Title: Large ribosomal subunit protein uL23c (rpl23) in Phaeodactylum tricornutum [A0T0I0]

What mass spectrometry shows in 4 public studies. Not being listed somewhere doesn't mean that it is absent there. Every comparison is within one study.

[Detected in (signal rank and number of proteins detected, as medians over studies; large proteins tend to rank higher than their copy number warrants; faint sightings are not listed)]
• cultured cells; no. 470 of 3100 (4 studies, 170 to 1500)
• cultured cells (Phaeodactylum tricornutum with Rhodophyticola sp.); no. 1400 of 4600 (1 study)
• cultured cells (Phaeodactylum tricornutum with Marinobacter sp.); no. 1600 of 4300 (1 study)

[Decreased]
• nitrogen starvation (no nitrate) vs nitrogen-rich medium, 7 days, in cultured Phaeodactylum tricornutum cells: 1.8× (n=3)